**Mus musculus Sbno1 Protein strawberry notch homolog 1**

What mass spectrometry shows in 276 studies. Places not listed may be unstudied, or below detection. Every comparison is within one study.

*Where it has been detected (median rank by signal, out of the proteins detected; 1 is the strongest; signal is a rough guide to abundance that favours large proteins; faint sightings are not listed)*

• spermatogonia  no. 300 of 5900 (2 studies, 230 to 380)
• spermatocytes  no. 380 of 7000 (1 study)
• thoracic aorta  no. 810 of 7900 (1 study)
• ML-1 cells  no. 830 of 7000 (1 study)
• round spermatids  no. 800 of 6100 (2 studies, 390 to 1200)
• CGR8 cells  no. 920 of 6000 (1 study)
• T-cell blasts  no. 870 of 4100 (1 study)
• Hepa 1-6 cells  no. 1200 of 7800 (1 study)
• induced regulatory T cells  no. 840 of 3800 (1 study)
• N9 microglia  no. 1300 of 6300 (1 study)
• activated CD4+ T cells  no. 1100 of 4600 (2 studies, 950 to 1300)
• activated B cells  no. 1500 of 7800 (2 studies, 1400 to 1700)
• B cells  no. 1400 of 6800 (2 studies, 980 to 1900)
• fetal liver HSPCs  no. 1100 of 3800 (1 study)
• B16-F10 cells  no. 1600 of 7400 (1 study)
• spinal cord macrophages  no. 1700 of 8400 (1 study)
• Th2 cells  no. 1600 of 7200 (2 studies, 1500 to 1700)
• testis  no. 1400 of 5900 (7 studies, 150 to 2200)
• blood progenitor cells  no. 1700 of 8300 (1 study)
• MH22a cells  no. 1500 of 6300 (1 study)
• mini-oocytes  no. 1600 of 6000 (1 study)
• cytotoxic T cells  no. 1800 of 6600 (5 studies, 1600 to 2100)
• natural killer cells  no. 1500 of 4600 (1 study)
• somites  no. 1900 of 7500 (1 study)
• CD8+ T cells  no. 1800 of 6700 (12 studies, middle half 1600 to 2600)
• anterior presomitic mesoderm  no. 2000 of 7500 (1 study)
• lymph node T cells  no. 1900 of 7000 (1 study)
• immortalized macrophages  no. 1600 of 4900 (1 study)
• posterior presomitic mesoderm  no. 2100 of 7400 (1 study)
• muscle satellite cells  no. 1300 of 2700 (1 study)
• spleen B cells  no. 2000 of 5900 (2 studies, 1900 to 2000)
• Ba/F3 cells  no. 1800 of 4900 (3 studies, 1600 to 2400)
• gastruloids  no. 1800 of 5000 (1 study)
• pancreatic epithelial cells  no. 1900 of 5400 (1 study)
• E0771 cells  no. 2000 of 6000 (1 study)
• embryonic stem cells  no. 1800 of 5100 (22 studies, middle half 1500 to 2400)
• cortical neurons (Mus musculus with West Nile virus)  no. 1800 of 4800 (1 study)
• Th17 cells  no. 1800 of 4600 (2 studies, 1400 to 2100)
• naive CD4+ T cells  no. 1700 of 4200 (2 studies, 1300 to 2200)
• IMG microglial cells  no. 2400 of 7700 (2 studies, 2100 to 2600)
• MutuDC cells  no. 2200 of 6400 (1 study)
• bone marrow inflammatory monocytes  no. 2200 of 6700 (1 study)
• embryo head  no. 2300 of 7400 (1 study)
• colon epithelial cells  no. 2300 of 6800 (3 studies, 1500 to 3700)
• CD4+ T cells  no. 2400 of 7100 (7 studies, 1400 to 3200)
• spinal cord neural stem cells  no. 2100 of 5400 (1 study)
• bone marrow pro/pre-B cells  no. 1800 of 4200 (1 study)
• T cells  no. 2300 of 6800 (2 studies, 1900 to 2800)
• NSC-34 cells  no. 2300 of 6300 (1 study)
• preCFU-E bone marrow progenitors  no. 1900 of 4400 (1 study)
• embryonic fibroblasts  no. 2400 of 6600 (16 studies, middle half 1800 to 3200)
• naive CD8+ T cells  no. 2000 of 4700 (2 studies, 1800 to 2300)
• embryo  no. 2300 of 5700 (1 study)
• pluripotent stem cells  no. 2500 of 7000 (1 study)
• thymus  no. 2700 of 7800 (3 studies, 1800 to 4600)
• pre-B cells  no. 1700 of 3100 (1 study)
• head  no. 2400 of 5800 (1 study)
• KPK cells  no. 1900 of 3700 (1 study)
• B16 cells  no. 2400 of 5600 (1 study)
• spleen  no. 2800 of 7000 (10 studies, middle half 2600 to 3000)
• forebrain excitatory neurons  no. 2300 of 4700 (1 study)
• preMegE bone marrow progenitors  no. 2200 of 4200 (1 study)
• NIH-3T3 cells  no. 2700 of 6200 (4 studies, 1800 to 3900)
• blood myeloid cells  no. 2700 of 6000 (1 study)
• lineage-negative bone marrow cells  no. 2200 of 4000 (1 study)
• bone marrow neutrophils  no. 2200 of 4000 (3 studies, 2100 to 2800)
• osteoclasts  no. 2100 of 3400 (1 study)
• inhibitory forebrain neurons  no. 2200 of 3800 (1 study)
• lung adenocarcinoma cells  no. 2700 of 5500 (1 study)
• immortalized bone marrow-derived macrophages  no. 2600 of 5100 (3 studies, 2300 to 3500)
• hepatoma cells  no. 3400 of 8600 (1 study)
• bone marrow  no. 3300 of 7600 (2 studies, 2300 to 4200)
• cancer-associated fibroblasts  no. 2800 of 5500 (1 study)
• Pfa1 cells  no. 2400 of 4100 (1 study)
• lung neutrophils  no. 2400 of 4200 (1 study)
• neocortex  no. 2700 of 5100 (1 study)
• Hoxb8 progenitor cells  no. 2600 of 4800 (1 study)
• glomeruli  no. 3800 of 9700 (1 study)
• AML cells  no. 2900 of 5600 (1 study)
• LLC cells  no. 2800 of 5500 (1 study)
• muscle stem cells  no. 3200 of 6900 (1 study)
• BMA3.1A7 cells  no. 2900 of 5500 (1 study)
• RAW264.7 cells  no. 3000 of 5700 (2 studies, 2700 to 3200)
• LM3 cells  no. 3000 of 5800 (1 study)
• ileum  no. 3100 of 6100 (1 study)
• activated splenocytes  no. 2800 of 5000 (1 study)
• cerebellum  no. 3200 of 6600 (5 studies, 2300 to 3800)
• small intestine  no. 3100 of 6000 (2 studies, 2800 to 3400)
• podocytes  no. 3400 of 7400 (1 study)
• BV-2 cells  no. 3100 of 6200 (3 studies, 2200 to 4200)
• CLU177 cells  no. 2600 of 4100 (1 study)
• microglia  no. 3400 of 7200 (4 studies, 1600 to 5900)
• cortical neurons  no. 2900 of 5200 (4 studies, 1700 to 3600)
• MIN6 cells  no. 3700 of 8300 (1 study)
• KP-1 cells  no. 2400 of 3600 (1 study)
• stomach  no. 3600 of 7700 (3 studies, 3600 to 5400)
• MEF cells  no. 3000 of 5100 (1 study)
• primary myoblasts  no. 3200 of 6000 (1 study)
• distal colon  no. 3300 of 6000 (1 study)
• retina  no. 3400 of 6500 (4 studies, 2800 to 5400)
• C2C12 cells  no. 3300 of 6100 (2 studies, 3200 to 3400)
• proximal colon  no. 3300 of 5900 (1 study)
• jejunum  no. 3700 of 7600 (2 studies, 3100 to 4300)
• iKras PDAC cells  no. 3100 of 5100 (1 study)
• striatum  no. 3500 of 6500 (3 studies, 3500 to 4400)
• intestinal organoids  no. 3200 of 5300 (2 studies)
• cortical astrocytes  no. 3600 of 6500 (1 study)
• bone marrow-derived macrophages  no. 3500 of 6400 (4 studies, 1600 to 3700)
• pancreatic cancer organoids  no. 3200 of 5100 (1 study)
• small cell lung cancer cells  no. 3400 of 5700 (1 study)
• frontal cortex  no. 3300 of 5400 (2 studies, 3000 to 3700)
• large intestine  no. 3900 of 7300 (1 study)
• preosteoclasts  no. 3400 of 5600 (1 study)
• mIMCD-3 cells  no. 3100 of 4700 (1 study)
• lung  no. 3900 of 7000 (7 studies, 3000 to 6200)
• fibroblasts  no. 3700 of 6400 (2 studies, 3200 to 4200)
• forearm bone  no. 3700 of 6400 (1 study)
• brain  no. 3900 of 7100 (10 studies, middle half 3300 to 4300)
• neural retina  no. 3700 of 6200 (2 studies, 3500 to 3800)
• hippocampus  no. 4000 of 7300 (5 studies, 2000 to 4700)
• tenocytes  no. 3700 of 6200 (1 study)
• midbrain  no. 3400 of 5100 (1 study)
• femur  no. 3800 of 6200 (1 study)
• gonadal white adipocytes  no. 4200 of 7600 (1 study)
• hematopoietic progenitor cells  no. 3900 of 6600 (1 study)
• primary neurons  no. 4600 of 9200 (1 study)
• forebrain  no. 4200 of 7600 (1 study)
• cerebral cortex  no. 4100 of 7000 (5 studies, 4000 to 4400)
• liver  no. 3900 of 6400 (19 studies, middle half 3300 to 4200)
• lung fibroblasts  no. 4200 of 7100 (1 study)
• J774A.1 cells  no. 3800 of 5900 (1 study)
• colon  no. 4700 of 8800 (3 studies, 4200 to 5800)
• prefrontal cortex  no. 4000 of 6300 (2 studies, 3800 to 4300)
• cardiac outflow tract  no. 4000 of 6200 (1 study)
• γδT17 cells  no. 4000 of 6100 (1 study)
• kidney  no. 4100 of 6300 (6 studies, 2800 to 5000)
• kidney glomerulus  no. 5000 of 8800 (1 study)
• mast cells  no. 4400 of 6600 (1 study)
• subcutaneous white adipose tissue  no. 4200 of 6100 (1 study)
• paw skin  no. 4500 of 6900 (2 studies, 4400 to 4500)
• hypothalamus  no. 4200 of 6000 (1 study)
• heart  no. 4400 of 6500 (2 studies, 3900 to 4800)
• pancreatic cancer cells  no. 4600 of 7100 (1 study)
• intestinal epithelial cells  no. 4700 of 7300 (1 study)
• ovary  no. 5000 of 7900 (1 study)
• peritoneal macrophages  no. 4700 of 6800 (1 study)
• spinal cord stem cell cultures  no. 5200 of 7700 (1 study)
• thalamus  no. 5800 of 8800 (1 study)

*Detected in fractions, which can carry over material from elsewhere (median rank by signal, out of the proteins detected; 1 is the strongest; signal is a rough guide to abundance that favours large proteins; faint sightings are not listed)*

• T-cell blasts, T-cell immunological synaptosomes  no. 640 of 3300 (1 study)
• T-cell blasts, exosomes  no. 680 of 3500 (1 study)
• embryonic stem cells, chromatin  no. 690 of 3500 (3 studies, 540 to 1300)
• early differentiated embryonic stem cells, chromatin  no. 1000 of 4200 (1 study)
• embryonic stem cells, nucleus  no. 1100 of 4200 (1 study)
• bone marrow, cytoplasm  no. 2000 of 7300 (1 study)

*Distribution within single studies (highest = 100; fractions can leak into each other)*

• blastocyst 100, 8-cell embryo 90, 4-cell embryo 88, morula 76, down to MII oocytes 4
• microglia 100, BV-2 cells 45, cultured microglia 15
• bone marrow 100, spleen 85, small intestine 72, stomach 58, down to gonadal adipose tissue 41
• fractions of neural stem cells: whole 100, cytosol 81, nucleus 24
• cerebellum 100, frontal cortex 74, olfactory bulb 65, hippocampus 61, down to striatum 47

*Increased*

• B cells purified from lymph nodes of adult C57BL/6 mice | anti-IgM + anti-CD40 (40 h) vs naive | 1.6× (n=3)
• CD8+ T cells from wild-type mice | CD3/CD28 stimulation for 48 h vs not stimulated, Foxk1 knockout | 1.6× (n=4)
• mouse embryonic fibroblasts and early iPSC colonies during reprogramming with Yamanaka factors | day 3 vs day 0 of reprogramming, wild-type | 1.8× (n=3)
• mouse embryonic fibroblasts and early iPSC colonies during reprogramming with Yamanaka factors | day 3 vs day 0 of reprogramming, CYLD-deficient | 2.4× (n=3)
• immortalized bone-marrow-derived macrophages from mice | Pam3CSK4 (100 ng/mL, 6 h) vs untreated | 3× (n=3)
• immortalized bone-marrow-derived macrophages from mice | extracellular Kdo2-lipid A (1 ng/mL, 24 h) vs untreated | 7.3× (n=3)
• immortalized bone-marrow-derived macrophages from mice | Pam3CSK4 priming then transfected Kdo2-lipid A vs untreated | 3.7× (n=3)
• immortalized bone-marrow-derived macrophages from mice | Pam3CSK4 priming then transfected lipid IVa vs untreated | 3.4× (n=3)
• cultured mouse keratinocytes co-cultured with dermal fibroblasts | Foxn1 overexpression vs GFP control, both in normoxia | 2×
• cultured mouse keratinocytes co-cultured with dermal fibroblasts | Foxn1 overexpression vs GFP control, both in hypoxia | 1.9×
• mouse oocytes and preimplantation embryos | late 2-cell embryo vs late 1-cell embryo | quantified only in late 2-cell (n=3)
• mouse embryonic fibroblast (MEF) cells | osmotic stress (sucrose 450 mosm/L, 24 h) vs control medium, both Bpgm knockdown | 1.8× (n=5)
• oocyte-like cells (mini-oocytes) induced in culture from mouse embryonic stem cells vs fully grown oocytes collected from ovaries of mice | 4F mini-oocytes (day 21) vs in vivo fully grown oocytes | 8.1× (n=3)
• oocyte-like cells (mini-oocytes) induced in culture from mouse embryonic stem cells vs fully grown oocytes collected from ovaries of mice | 8F mini-oocytes (day 21) vs in vivo fully grown oocytes | 6.5× (n=3)

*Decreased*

• in vitro activated cytotoxic T lymphocytes from mouse, maintained in IL-2 | Usp30 knockout vs wild type, both restimulated with anti-CD3 for 4.5 h plus cycloheximide | 1.6× (n=4)
• mouse embryonic fibroblasts and early iPSC colonies during reprogramming with Yamanaka factors | CYLD-deficient vs wild-type, day 3 of reprogramming | 1.6× (n=3)
• mouse embryonic stem cells (E14TG2a) differentiated towards epiblast-like cells | 72 h of epiblast-like cell induction vs untreated | 1.6× (n=4)
• mouse embryonic stem cell-derived gastruloids | 72 h vs 0 h | 1.7× (n=3)
• mouse embryonic stem cell-derived gastruloids | 96 h vs 0 h | 1.8× (n=3)
• mouse embryonic stem cell-derived gastruloids | 120 h vs 0 h | 2.2× (n=3)
• neutrophils differentiated from mouse Hoxb8 cells for 4 days vs mouse Hoxb8 cell-derived progenitors, before differentiation | day 4 neutrophils vs day 0 progenitors, control cells | 2.7× (n=3)
• mouse oocytes and preimplantation embryos | late 1-cell embryo vs MII oocyte | quantified only in MII oocyte (n=3)
• oocytes isolated from mouse ovaries | postnatal day 10 vs day 5 | 1.5× (n=6)
• primary hepatocytes isolated from liver of adult male C57BL/6NTac mice and 2D-cultured vs liver of adult male C57BL/6NTac mice | 24 h 2D culture of primary hepatocytes vs whole liver | 4.2× (n=8)
• testes of adult mice | Mov10l1 conditional knockout vs littermate control | 1.6× (n=5)

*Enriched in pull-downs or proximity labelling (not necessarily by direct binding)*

• BioID streptavidin pull-downs from cultured mouse cortical neurons | MECP2 BioID pull-down vs luciferase BioID control | 2.1× (n=3)
• streptavidin pull-downs of biotinylated proteins from nuclei of mouse embryonic stem cells | full-length ZFP57-TurboID pull-down vs TurboID alone | 5.9× (n=4)
• anti-FLAG pull-downs from nuclear lysates of mouse embryonic stem cells | Smarca5-FLAG pull-down vs untagged wild-type control pull-down | 3.2× (n=3)
• streptavidin pull-downs from mouse embryonic stem cells | mTurbo-RBM7 (10 min biotin) vs untagged cells (10 min biotin) | 33× (n=3)
• streptavidin pull-downs from mouse gastruloids expressing a p300 proximity-labelling fusion | biotin-labelled p300 proximity pull-down vs no-biotin control | 2.5× (n=3)
• anti-HA pull-downs from murine BCR-ABL p185 pre/pro-B leukemia cell lines (Cdk6-/- background) | HA-Cdk6 ΔC pull-down vs Cdk6-/- cells without HA-Cdk6 | quantified only in HA-Cdk6 ΔC (n=3)

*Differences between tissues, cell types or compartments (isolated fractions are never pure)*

• FACS-sorted cells from mouse embryonic stem cell-derived gastruloids | BFP-positive vs reporter-negative cells | 1.5× higher (n=3)
• FACS-sorted cells from mouse embryonic stem cell-derived gastruloids | RFP-positive vs reporter-negative cells | 1.6× lower (n=3)
• mouse neural stem cells | nucleus vs whole cell input | 4× lower (n=4)
• mouse neural stem cells | nucleus vs cytosol | 3.4× lower (n=4)
• Mus musculus T-cell blasts | exosomes vs parental cell lysate | 62× lower (n=3)
• Mus musculus T-cell blasts | exosomes vs parental cell lysate | 2× higher (n=3)

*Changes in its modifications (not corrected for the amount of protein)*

• S212 phosphorylation (Q689Z5): mouse Ba/F3 cells expressing FLT3-ITD with the insertion in the juxtamembrane domain | quizartinib (24 h) vs untreated | 2.1× higher (n=4)
• S212 phosphorylation (Q689Z5): ULK1/ULK2 double knockout mouse embryonic fibroblasts | HBSS starvation (1 h) vs fed DMEM, in ULK1-re-expressing cells | 1.7× higher (n=5)
• S687 phosphorylation (Q689Z5): mouse 3T3-L1 adipocytes differentiated in culture | chronic insulin vs untreated, both insulin-stimulated | 9.3× lower (n=4)
• S687 phosphorylation (Q689Z5): mouse embryonic stem cells (E14TG2a) differentiated towards epiblast-like cells | 72 h of epiblast-like cell induction vs untreated | 5.1× higher (n=4)
• S687 and/or S690 and/or S691 phosphorylation (Q689Z5): mouse Ba/F3 pro-B cells expressing JAK2 | EPO vs untreated, wild-type JAK2 | 5.7× lower (n=4)
• S687 and/or S690 and/or S691 phosphorylation (Q689Z5): mouse Ba/F3 pro-B cells expressing JAK2 | ruxolitinib and EPO vs EPO alone, wild-type JAK2 | 6.1× higher (n=4)
• S690 phosphorylation (Q689Z5): mouse Ba/F3 pro-B cells expressing JAK2 V617F | Ybx1 shRNA knockdown vs non-targeting shRNA | 1.7× higher (n=4)
• S690 phosphorylation (Q689Z5): mouse embryonic stem cells (E14TG2a) differentiated towards epiblast-like cells | 72 h of epiblast-like cell induction vs untreated | 5.7× higher (n=4)
• S691 phosphorylation (Q689Z5): mouse embryonic stem cells (E14TG2a) differentiated towards epiblast-like cells | 72 h of epiblast-like cell induction vs untreated | 5.7× higher (n=4)
• S695 phosphorylation (Q689Z5): mouse Ba/F3 pro-B cells expressing JAK2 | EPO vs untreated, wild-type JAK2 | 6× lower (n=4)
• S695 phosphorylation (Q689Z5): mouse Ba/F3 pro-B cells expressing JAK2 | ruxolitinib and EPO vs EPO alone, wild-type JAK2 | 6.6× higher (n=4)
• S695 phosphorylation (Q689Z5): mouse Ba/F3 cells expressing FLT3-ITD with the insertion in the juxtamembrane domain | quizartinib (24 h) vs untreated | 2.1× lower (n=4)
• S812 phosphorylation (Q689Z5): mouse 3T3-L1 adipocytes differentiated in culture | insulin (100 nM, 10 min) vs no insulin, in control cells | quantified only in control insulin (n=6)
• T684 and/or S695 phosphorylation (Q689Z5): quiescent primary lung fibroblasts from mice, grown to confluence in culture | 32 °C vs 37 °C, both in 350 mOsm/l medium | 1.7× higher (n=2)